== Adhesion G protein-coupled receptor B1 (Adgrb1), Mus musculus [Q3UHD1] ==

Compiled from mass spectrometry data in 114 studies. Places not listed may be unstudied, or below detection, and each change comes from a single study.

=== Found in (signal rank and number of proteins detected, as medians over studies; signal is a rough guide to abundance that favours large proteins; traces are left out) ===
* prefrontal cortex | no. 1000 of 5600 (4 studies, 740 to 2900)
* cortical GFP-negative cells | no. 920 of 4700 (1 study)
* thalamus | no. 2000 of 8800 (1 study)
* cerebrospinal fluid | no. 940 of 1900 (4 studies, 220 to 1200)
* cortex | no. 1800 of 5400 (2 studies, 1400 to 2200)
* frontal cortex | no. 1900 of 5400 (2 studies, 1600 to 2200)
* dentate gyrus | no. 2000 of 4700 (1 study)
* cerebral cortex | no. 2300 of 6300 (11 studies, middle half 2000 to 2400)
* brain | no. 2300 of 5900 (30 studies, middle half 1800 to 2900)
* striatum | no. 2400 of 6100 (6 studies, 2100 to 3500)
* hippocampus | no. 2200 of 5000 (28 studies, middle half 1800 to 2500)
* hippocampal CA pyramidal cell layer | no. 2100 of 3800 (1 study)
* dentate gyrus granule cell layer | no. 2200 of 3700 (1 study)
* nucleus accumbens | no. 2700 of 5400 (1 study)
* cultured hippocampal neurons | no. 2700 of 4400 (1 study)
* hypothalamus | no. 3300 of 6700 (4 studies, 3000 to 4100)
* primary neurons | no. 3900 of 9200 (1 study)
* cortical neurons | no. 3600 of 7700 (2 studies, 2700 to 4600)
* kidney | no. 3900 of 8200 (2 studies)
* cerebellum | no. 3600 of 6300 (4 studies, 2900 to 4200)
* hippocampal neurons | no. 4000 of 7300 (2 studies, 3900 to 4000)
* retina | no. 4300 of 7300 (3 studies, 1700 to 4800)
* spinal cord | no. 4300 of 6900 (1 study)

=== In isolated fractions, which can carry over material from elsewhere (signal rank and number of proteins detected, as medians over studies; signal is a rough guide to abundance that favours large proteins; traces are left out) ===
* cerebral cortex, synaptoneurosomes | no. 640 of 8600 (1 study)
* brain, membranes | no. 640 of 4300 (2 studies, 620 to 650)
* brain, synaptic vesicles | no. 810 of 3100 (1 study)
* brain, synaptoneurosomes | no. 1300 of 4300 (1 study)
* cerebral cortex, synaptosomes | no. 2300 of 8100 (1 study)

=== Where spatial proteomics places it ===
* endoplasmic reticulum (UniProt gives cell membrane and cell projection) | cortical neurons

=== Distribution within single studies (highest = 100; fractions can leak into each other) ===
* brain 100, liver 24, kidney 19
* cerebral cortex 100, hippocampus 93, cerebellum 46
* brain 100, liver 23, kidney 22
* brain 100
* frontal cortex 100, hippocampus 83, olfactory bulb 82, striatum 53, down to cerebellum 41

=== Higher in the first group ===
* hippocampus of mice | Nrf2 knockout vs wild type | 1.9-fold (n=6)

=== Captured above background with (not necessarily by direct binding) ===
* streptavidin pull-downs of biotinylated proteins from isolated cortical blood vessels of adult mice with astrocyte-specific AAV expression | astrocyte TurboID endfoot pull-down vs tdTomato control pull-down, both PBS-injected | quantified only in TurboID PBS (n=3)
* streptavidin pull-downs from brainstem of adult mice | TH-Cre;Rosa26-TurboID biotinylated-protein pull-down vs wild-type without TurboID | quantified only in TurboID mice (n=3)
* biotin-labeled proteins enriched from mouse cerebellum after in vivo photo-proximity labeling with GRID2 nanobody Nb381-DBF and labeling reagent 3 (Hyd-PEG4-dBt) | light irradiation (50 mA) vs no light | 2.1-fold (n=2)
* streptavidin pull-downs of biotinylated proteins from mouse cortical neurons | PSD95 turboID vs cytosolic turboID | 8.2-fold (n=2)
* streptavidin pull-downs of biotinylated proteins from mouse cortical neurons | PSD95 turboID vs no turboID | 25-fold (n=2)
* BioID streptavidin pull-downs from cultured mouse cortical neurons | PSD95 BioID pull-down vs luciferase BioID control | 2.1-fold (n=3)
* biotinylated proteins captured from hippocampal CA1 pyramidal neurons of mice | PSD95 intrabody-TurboID vs control TurboID, wild-type mice, 1 month | 10-fold (n=4)
* biotinylated proteins captured from hippocampal CA1 pyramidal neurons of mice | PSD95 intrabody-TurboID vs control TurboID, AppNL-G-F mice, 1 month | 8.9-fold (n=4)
* biotinylated proteins captured from hippocampal CA1 pyramidal neurons of mice | PSD95 intrabody-TurboID vs control TurboID, wild-type mice, 6 months | 14-fold (n=4)
* biotinylated proteins captured from hippocampal CA1 pyramidal neurons of mice | PSD95 intrabody-TurboID vs control TurboID, AppNL-G-F mice, 6 months | 11-fold (n=4); this study has 3 more such comparisons
* streptavidin pull-downs from somatosensory cortex of Tlx3-Cre mice (layer 5 IT neurons) | PSD-targeted TurboID vs no TurboID | 41-fold (n=2)
* streptavidin pull-downs from somatosensory cortex of Tlx3-Cre mice (layer 5 IT neurons) | PSD-targeted TurboID vs cytoplasmic TurboID | 9.7-fold (n=3)
* streptavidin pull-downs from somatosensory cortex of Sim1-Cre mice (layer 5 PT neurons) | PSD-targeted TurboID vs no TurboID | 28-fold (n=2)
* streptavidin pull-downs from somatosensory cortex of Sim1-Cre mice (layer 5 PT neurons) | PSD-targeted TurboID vs cytoplasmic TurboID | 6.8-fold (n=3)

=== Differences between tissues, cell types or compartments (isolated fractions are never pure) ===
* Mus musculus | isolated brain endothelial cells vs full brain tissue | 11-fold lower (n=4)
* Mus musculus synaptic membranes | cerebellum vs hippocampus, males | 6.2-fold lower (n=4)
* Mus musculus | cerebellum vs frontal cortex | 2.5-fold lower (n=8)
* Mus musculus | kidney vs brain | 5.3-fold lower (n=2)
* Mus musculus | kidney vs brain | 4.6-fold lower (n=2)
* Mus musculus | liver vs brain | 4.2-fold lower (n=2)
* Mus musculus | liver vs brain | 4.3-fold lower (n=2)

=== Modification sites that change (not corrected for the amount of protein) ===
* S1257 phosphorylation (Q3UHD1): hippocampus of adult male C57BL/6N mice | pilocarpine-induced status epilepticus vs mock treatment, both 4 h after, diazepam given to both | 1.3-fold lower (n=4)
* S1276 phosphorylation (Q3UHD1): cultured hippocampal neurons from mouse embryos (DIV21) | high KCl (56 mM, 5 min) vs low KCl (5.6 mM, 5 min) | 1.5-fold lower (n=4)
* S1304 phosphorylation (Q3UHD1): cultured hippocampal neurons from mouse embryos (DIV21) | high KCl (56 mM, 5 min) vs low KCl (5.6 mM, 5 min) | 1.4-fold lower (n=4)
* S1467 phosphorylation (Q3UHD1): cultured hippocampal neurons from mouse embryos (DIV21) | high KCl (56 mM, 5 min) vs low KCl (5.6 mM, 5 min) | 1.6-fold lower (n=4)
* S1552 phosphorylation (Q3UHD1): cultured hippocampal neurons from mouse embryos (DIV21) | high KCl (56 mM, 5 min) vs low KCl (5.6 mM, 5 min) | 1.8-fold lower (n=4)
* S1552 phosphorylation (Q3UHD1): hippocampus of adult male C57BL/6N mice | pilocarpine-induced status epilepticus vs mock treatment, both 4 h after, diazepam given to both | 1.5-fold higher (n=4)
* T1252 phosphorylation (Q3UHD1): cortex of 4-6 week-old mice | TrkC D240A;D242A knock-in vs wild type | 1.4-fold higher (n=4)
* T1523 phosphorylation (Q3UHD1): cultured hippocampal neurons from mouse embryos (DIV21) | high KCl (56 mM, 5 min) vs low KCl (5.6 mM, 5 min) | 3.4-fold lower (n=4)
* T1523 phosphorylation (Q3UHD1): hippocampus of 4-week-old mice | TrkC D240A;D242A knock-in vs wild type | 1.5-fold higher (n=4)